**Oryza sativa Os05g0295800 Lactoylglutathione lyase**

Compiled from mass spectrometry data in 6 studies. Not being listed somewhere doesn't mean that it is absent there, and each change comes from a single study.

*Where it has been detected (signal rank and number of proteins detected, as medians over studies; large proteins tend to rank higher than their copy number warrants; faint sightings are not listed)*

- seed; #580 of 6000 (1 study)
- shoot; #550 of 4300 (1 study)
- shoot (Oryza sativa with Rhizoctonia solani); #580 of 4300 (1 study)
- leaf; #810 of 6800 (4 studies, 490 to 2500)
- seedling; #700 of 4200 (1 study)

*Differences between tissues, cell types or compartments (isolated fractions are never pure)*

- seed vs leaf [Oryza sativa]: 1.7× higher (n=3)